**LOC297756, 40S ribosomal protein S8, Rattus norvegicus**

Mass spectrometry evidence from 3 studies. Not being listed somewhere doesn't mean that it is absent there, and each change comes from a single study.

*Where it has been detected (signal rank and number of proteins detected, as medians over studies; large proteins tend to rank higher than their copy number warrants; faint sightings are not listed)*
bone marrow mesenchymal stromal cells; no. 160 of 7300 (1 study)
PC12 cells; no. 120 of 3600 (1 study)

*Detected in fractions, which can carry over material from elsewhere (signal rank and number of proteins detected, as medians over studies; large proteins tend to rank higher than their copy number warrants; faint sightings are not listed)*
liver, microsomes; no. 46 of 5400 (1 study)